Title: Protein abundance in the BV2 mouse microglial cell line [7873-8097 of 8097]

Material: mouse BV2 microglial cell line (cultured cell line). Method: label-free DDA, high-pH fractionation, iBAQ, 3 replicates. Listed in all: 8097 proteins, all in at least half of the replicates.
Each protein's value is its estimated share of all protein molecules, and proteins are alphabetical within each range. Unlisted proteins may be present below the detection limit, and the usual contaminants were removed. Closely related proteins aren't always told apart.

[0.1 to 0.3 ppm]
- Alpha-protein kinase 1 (Alpk1) [Q9CXB8]
- Rho GTPase-activating protein 39 (Arhgap39) [P59281]
- Atrophin-1 (Atn1) [O35126]
- BBSome complex member BBS1 (Bbs1) [Q3V3N7]
- BRD4-interacting chromatin-remodeling complex-associated protein (Bicra) [F8VPZ9]
- Bridge-like lipid transfer protein family member 1 (Bltp1) [A2AAE1]
- Fanconi anemia group J protein homolog (Brip1) [Q5SXJ3]
- Biotinidase (Btd) [Q8CIF4]
- Coiled-coil domain-containing protein 14 (Ccdc14) [Q8K2J4]
- CCN family member 2 (Ccn2) [P29268]
- Cyclin-dependent kinase 20 (Cdk20) [Q9JHU3]
- Centrosomal protein of 44 kDa (Cep44) [Q5HZK1]
- Cell growth regulator with RING finger domain protein 1 (Cgrrf1) [Q8BMJ7]
- Chromodomain-helicase-DNA-binding protein 6 (Chd6) [A3KFM7]
- DEP domain-containing protein 1B (Depdc1b) [Q8BH88]
- DnaJ homolog subfamily C member 27 (Dnajc27) [Q8CFP6]
- Histone-lysine N-methyltransferase, H3 lysine-79 specific (Dot1l) [Q6XZL8]
- Denticleless protein homolog (Dtl) [Q3TLR7]
- Dysferlin (Dysf) [Q9ESD7]
- EH domain-containing protein 3 (Ehd3) [Q9QXY6]
- ER membrane protein complex subunit 9 (Emc9) [Q9DB76]
- Autotaxin (Enpp2) [Q9R1E6]
- Ectonucleoside triphosphate diphosphohydrolase 4 (Entpd4) [Q9DBT4]
- ETS translocation variant 3 (Etv3) [Q8R4Z4]
- Protein FAM83D (Fam83d) [Q9D7I8]
- Fanconi anemia group G protein homolog (Fancg) [Q9EQR6]
- Protocadherin Fat 4 (Fat4) [Q2PZL6]
- Forkhead box protein O1 (Foxo1) [Q9R1E0]
- Polypeptide N-acetylgalactosaminyltransferase 4 (Galnt4) [O08832]
- Guanylate-binding protein 2 (Gbp2) [Q9Z0E6]
- GTP cyclohydrolase 1 (Gch1) [Q05915]
- Phosphatidylinositol-glycan-specific phospholipase D (Gpld1) [O70362]
- Homologous recombination OB-fold protein (Hrob) [Q32P12]
- 3 beta-hydroxysteroid dehydrogenase type 7 (Hsd3b7) [Q9EQC1]
- Actin-binding protein IPP (Ipp) [P28575]
- Inositol 1,4,5-trisphosphate receptor-interacting protein-like 1 (Itpripl1) [A2ASA8]
- Protein Jumonji (Jarid2) [Q62315]
- Lysine-specific demethylase 4B (Kdm4b) [Q91VY5]
- Kinesin-like protein KIF18B (Kif18b) [Q6PFD6]
- DNA ligase 4 (Lig4) [Q8BTF7]
- LIM and calponin homology domains-containing protein 1 (Limch1) [Q3UH68]
- Mannan-binding lectin serine protease 1 (Masp1) [P98064]
- DNA helicase MCM8 (Mcm8) [Q9CWV1]
- MAX gene-associated protein (Mga) [A2AWL7]
- Myeloid cell nuclear differentiation antigen-like protein (Mndal) [D0QMC3]
- Transcription termination factor 1b, mitochondrial (Mterf1b/Mterf1a) [B9EJ57]
- Serine/threonine-protein kinase Nek3 (Nek3) [Q9R0A5]
- Nuclear factor of activated T-cells 5 (Nfat5) [Q9WV30]
- Protein NLRC5 (Nlrc5) [C3VPR6]
- Neurexin-1 (Nrxn1) [Q9CS84]
- Protein PALS1 (Pals1) [Q9JLB2]
- Peptidyl-glycine alpha-amidating monooxygenase (Pam) [P97467]
- Poly(A) polymerase gamma (Papolg) [Q6PCL9]
- Protein-L-isoaspartate O-methyltransferase domain-containing protein 2 (Pcmtd2) [Q8BHD8]
- Polyhomeotic-like protein 3 (Phc3) [Q8CHP6]
- Serine/threonine-protein kinase N3 (Pkn3) [Q8K045]
- Plexin-A2 (Plxna2) [P70207]
- Prostaglandin F2 receptor negative regulator (Ptgfrn) [Q9WV91]
- Ran-binding protein 6 (Ranbp6) [Q8BIV3]
- RNA-binding protein 41 (Rbm41) [Q8JZV4]
- Regulator of telomere elongation helicase 1 (Rtel1) [Q0VGM9]
- Receptor-transporting protein 4 (Rtp4) [Q9ER80]
- Sterile alpha motif domain-containing protein 1 (Samd1) [D3YXK1]
- Sodium channel and clathrin linker 1 (Sclt1) [G5E861]
- Histone-lysine N-methyltransferase SETDB2 (Setdb2) [Q8C267]
- SUMO-interacting motif-containing protein 1 (Simc1) [E9Q6E9]
- Ski oncogene (Ski) [Q60698]
- Mothers against decapentaplegic homolog 5 (Smad5) [P97454]
- Spermine oxidase (Smox) [Q99K82]
- Synaptopodin (Synpo) [Q8CC35]
- Transcriptional adapter 2-alpha (Tada2a) [Q8CHV6]
- TATA box-binding protein-associated factor RNA polymerase I subunit A (Taf1a) [P97357]
- Protein TALPID3 (Talpid3) [E9PV87]
- polynucleotide adenylyltransferase (Tent5a) [A0A087WS27]
- Transmembrane and coiled-coil domain protein 3 (Tmcc3) [Q8R310]
- Transmembrane protein 184C (Tmem184c) [Q3TPR7]
- tRNA wybutosine-synthesizing protein 2 homolog (Trmt12) [Q8BG71]
- Testis-specific Y-encoded-like protein 1 (Tspyl1) [O88852]
- Ubinuclein-1 (Ubn1) [Q4G0F8]
- Vacuolar protein sorting-associated protein 54 (Vps54) [Q5SPW0]
- WD repeat-containing protein WRAP73 (Wrap73) [Q9JM98]
- XIAP-associated factor 1 (Xaf1) [Q5NBU8]
- Zinc finger and BTB domain-containing protein 17 (Zbtb17) [Q60821]
- Zinc finger protein 41 (Zfp41) [Q02526]
- Zinc finger protein 667 (Znf667) [Q2TL60]

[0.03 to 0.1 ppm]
- ATP-binding cassette sub-family A member 7 (Abca7) [Q91V24]
- Arf-GAP with coiled-coil, ANK repeat and PH domain-containing protein (Acap3) [A2ADA6]
- 1-aminocyclopropane-1-carboxylate synthase-like protein 1 (Accs) [A2AIG8]
- Androglobin (Adgb) [G3UZ78]
- Protein argonaute-4 (Ago4) [Q8CJF8]
- Agrin (Agrn) [A2ASQ1]
- A-kinase anchor protein 6 (Akap6) [E9Q9K8]
- Probable imidazolonepropionase (Amdhd1) [Q9DBA8]
- Ankyrin repeat and LEM domain-containing protein 1 (Ankle1) [A8VU90]
- Ankyrin repeat and sterile alpha motif domain-containing protein 1B (Anks1b) [Q8BIZ1]
- Rho GTPase-activating protein 23 (Arhgap23) [Q69ZH9]
- Rho guanine nucleotide exchange factor 10 (Arhgef10) [Q8C033]
- AT-rich interactive domain-containing protein 5B (Arid5b) [Q8BM75]
- Armadillo repeat-containing protein 5 (Armc5) [Q5EBP3]
- Abnormal spindle-like microcephaly-associated protein homolog (Aspm) [Q8CJ27]
- Putative Polycomb group protein ASXL2 (Asxl2) [Q8BZ32]
- Phospholipid-transporting ATPase ID (Atp8b2) [P98199]
- Ataxin-1 (Atxn1) [P54254]
- Protein PTHB1 (Bbs9) [Q811G0]
- Transcription factor TFIIIB component B'' homolog (Bdp1) [Q571C7]
- BRD4-interacting chromatin-remodeling complex-associated protein-like (Bicral) [Q8CHH5]
- Breast cancer type 2 susceptibility protein homolog (Brca2) [P97929]
- Bromodomain and WD repeat-containing protein 1 (Brwd1) [Q921C3]
- C2 domain-containing protein 3 (C2cd3) [Q52KB6]
- Cas scaffolding protein family member 4 (Cass4) [Q08EC4]
- Protein Daple (Ccdc88c) [Q6VGS5]
- Serine-rich coiled-coil domain-containing protein 2 (Ccser2) [Q3UHI0]
- Centrosomal protein of 112 kDa (Cep112) [Q5PR68]
- Centrosomal protein of 97 kDa (Cep97) [Q9CZ62]
- Cilia- and flagella-associated protein 74 (Cfap74) [Q3UY96]
- Cilia- and flagella-associated protein 97 (Cfap97) [Q6ZPR1]
- CASP8 and FADD-like apoptosis regulator (Cflar) [O35732]
- Chondroitin sulfate synthase 1 (Chsy1) [Q6ZQ11]
- Metal transporter CNNM2 (Cnnm2) [Q3TWN3]
- Consortin (Cnst) [Q8CBC4]
- Contactin-1 (Cntn1) [P12960]
- Collagen alpha-1(IV) chain (Col4a1) [P02463]
- Collagen alpha-1(IX) chain (Col9a1) [Q05722]
- Centrosomal P4.1-associated protein (Cpap) [Q569L8]
- Cortactin-binding protein 2 (Cttnbp2) [B9EJA2]
- DENN domain-containing protein 2C (Dennd2c) [Q6P9P8]
- Dynein, axonemal, heavy chain 10 (Dnah10) [F7ABZ6]
- RNA/RNP complex-1-interacting phosphatase (Dusp11) [Q6NXK5]
- Cytoplasmic dynein 2 heavy chain 1 (Dync2h1) [Q45VK7]
- Enhancer of polycomb homolog 1 (Epc1) [Q8C9X6]
- Enhancer of polycomb homolog 2 (Epc2) [Q8C0I4]
- Espin-like protein (Espnl) [Q3UYR4]
- FAT atypical cadherin 1 (Fat1) [F2Z4A3]
- F-BAR and double SH3 domains protein 1 (Fchsd1) [Q6PFY1]
- Forkhead box protein N3 (Foxn3) [Q499D0]
- Polypeptide N-acetylgalactosaminyltransferase 11 (Galnt11) [Q921L8]
- Polypeptide N-acetylgalactosaminyltransferase 3 (Galnt3) [P70419]
- Lysosomal cholesterol signaling protein (Gpr155) [A2AWR3]
- E3 ISG15--protein ligase Herc6 (Herc6) [F2Z461]
- Interleukin-6 receptor subunit beta (Il6st) [Q00560]
- Interleukin-1 receptor-associated kinase-like 2 (Irak2) [Q8CFA1]
- Inositol 1,4,5-trisphosphate receptor-interacting protein-like 2 (Itpripl2) [Q3UV16]
- Katanin-interacting protein (Katnip) [Q8C753]
- Lysine-specific demethylase 7A (Kdm7a) [Q3UWM4]
- KICSTOR subunit 2 (Kics2) [Q6P1I3]
- Kinesin-like protein KIF18A (Kif18a) [Q91WD7]
- Kinesin-like protein KIF1A (Kif1a) [P33173]
- Histone-lysine N-methyltransferase 2C (Kmt2c) [Q8BRH4]
- Histone-lysine N-methyltransferase KMT5C (Kmt5c) [Q6Q783]
- Kinase suppressor of Ras 1 (Ksr1) [Q61097]
- Low-density lipoprotein receptor-related protein 6 (Lrp6) [O88572]
- Leucine-rich repeat serine/threonine-protein kinase 1 (Lrrk1) [Q3UHC2]
- Mutated in colorectal cancers (Mcc) [E9PWI3]
- Mediator of RNA polymerase II transcription subunit 13-like (Med13l) [Q6JPI3]
- Malignant fibrous histiocytoma-amplified sequence 1 homolog (Mfhas1) [Q3V1N1]
- Multiple PDZ domain protein (Mpdz) [Q8VBX6]
- C-type mannose receptor 2 (Mrc2) [Q64449]
- Phosphatidylinositol-3,5-bisphosphate 3-phosphatase MTMR4 (Mtmr4) [Q91XS1]
- Baculoviral IAP repeat-containing protein 1f (Naip6) [Q9JIB6]
- Neogenin (Neo1) [P97798]
- Ninein-like protein (Ninl) [Q6ZQ12]
- Nephrocystin-1 (Nphp1) [Q9QY53]
- Oxysterol-binding protein-related protein 10 (Osbpl10) [S4R1M9]
- Alpha-parvin (Parva) [Q9EPC1]
- Protocadherin-12 (Pcdh12) [O55134]
- Procollagen C-endopeptidase enhancer 1 (Pcolce) [Q61398]
- cAMP and cAMP-inhibited cGMP 3',5'-cyclic phosphodiesterase 10A (Pde10a) [Q8CA95]
- Pleckstrin homology-like domain family B member 1 (Phldb1) [Q6PDH0]
- PH domain leucine-rich repeat-containing protein phosphatase 1 (Phlpp1) [Q8CHE4]
- 3222402P14Rik protein (Ppp2r3a) [B2RXC8]
- Protein kinase C epsilon type (Prkce) [P16054]
- Protein tyrosine phosphatase domain-containing protein 1 (Ptpdc1) [Q6NZK8]
- Tyrosine-protein phosphatase non-receptor type 21 (Ptpn21) [Q62136]
- Receptor-type tyrosine-protein phosphatase delta (Ptprd) [Q64487]
- Receptor-type tyrosine-protein phosphatase gamma (Ptprg) [Q05909]
- Receptor-type tyrosine-protein phosphatase O (Ptpro) [E9Q612]
- Uncharacterized protein C19orf44 homolog (Q922C1)
- Reelin (Reln) [Q60841]
- DNA-binding protein RFX7 (Rfx7) [F8VPJ6]
- Rearranged L-myc fusion sequence (Rlf) [A2A7F4]
- Scavenger receptor class A member 3 (Scara3) [Q8C850]
- Polycomb protein SCMH1 (Scmh1) [Q8K214]
- Solute carrier family 22 member 4 (Slc22a4) [Q9Z306]
- Structure-specific endonuclease subunit SLX4 (Slx4) [Q6P1D7]
- Protein-lysine N-methyltransferase SMYD4 (Smyd4) [Q8BTK5]
- Sterol regulatory element-binding protein 2 (Srebf2) [Q3U1N2]
- Transcriptional protein SWT1 (Swt1) [Q9DBQ9]
- Protein TASOR 2 (Tasor2) [Q5DTT3]
- Teneurin-4 (Tenm4) [Q3UHK6]
- Methylcytosine dioxygenase TET2 (Tet2) [Q4JK59]
- Methylcytosine dioxygenase TET3 (Tet3) [Q8BG87]
- Thyroglobulin (Tg) [O08710]
- TGF-beta receptor type-2 (Tgfbr2) [Q62312]
- Toll-like receptor 1 (Tlr1) [Q9EPQ1]
- Transmembrane protein 151A (Tmem151a) [Q6GQT5]
- Tenascin (Tnc) [Q80YX1]
- Poly [ADP-ribose] polymerase tankyrase-1 (Tnks) [Q6PFX9]
- Tenascin-R (Tnr) [Q8BYI9]
- Trinucleotide repeat-containing gene 6C protein (Tnrc6c) [Q3UHC0]
- E3 ubiquitin-protein ligase Topors (Topors) [Q80Z37]
- Tetratricopeptide repeat protein 12 (Ttc12) [Q8BW49]
- Ubiquitin carboxyl-terminal hydrolase 20 (Usp20) [Q8C6M1]
- Ubiquitin carboxyl-terminal hydrolase (Usp35) [M0QWN7]
- von Willebrand factor (Vwf) [Q8CIZ8]
- WD repeat-containing protein 25 (Wdr25) [E9Q349]
- Zinc finger and BTB domain containing 40 (Zbtb40) [Q6PCS8]
- Palmitoyltransferase ZDHHC18 (Zdhhc18) [Q5Y5T2]
- Protein zer-1 homolog (Zer1) [Q80ZJ6]
- Zinc finger protein 292 (Zfp292) [Q9Z2U2]
- Zinc finger protein 60 (Zfp60) [P16374]
- Zinc finger protein 219 (Znf219) [Q6IQX8]
- Zinc finger protein 574 (Znf574) [Q8BY46]

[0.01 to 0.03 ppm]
- Centrosome-associated protein ALMS1 (Alms1) [Q8K4E0]
- Polycomb group protein ASXL1 (Asxl1) [P59598]
- BBSome complex member BBS7 (Bbs7) [Q8K2G4]
- Centrosomal protein of 164 kDa (Cep164) [Q5DU05]
- Endothelial PAS domain-containing protein 1 (Epas1) [P97481]
- G2/M phase-specific E3 ubiquitin-protein ligase (G2e3) [Q5RJY2]
- Putative nuclease HARBI1 (Harbi1) [Q8BR93]
- Kinesin-like protein KIF26B (Kif26b) [Q7TNC6]
- Inactive histone-lysine N-methyltransferase 2E (Kmt2e) [Q3UG20]
- Plexin-A4 (Plxna4) [Q80UG2]
- Tenascin X (Tnxb) [O35452]
- Bifunctional 3'-5' exonuclease/ATP-dependent helicase WRN (Wrn) [O09053]
- Zinc finger protein 646 (Zfp646) [Q6NV66]